**ROBO1 – Uncharacterized protein in Bos taurus**

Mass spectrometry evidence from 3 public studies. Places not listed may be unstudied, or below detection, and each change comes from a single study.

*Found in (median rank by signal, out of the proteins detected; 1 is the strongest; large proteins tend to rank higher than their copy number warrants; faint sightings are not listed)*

vitreous humor | rank 690 of 1200 (1 study)
testis | rank 1500 of 4400 (1 study)
arcuate nucleus | rank 2700 of 4300 (1 study)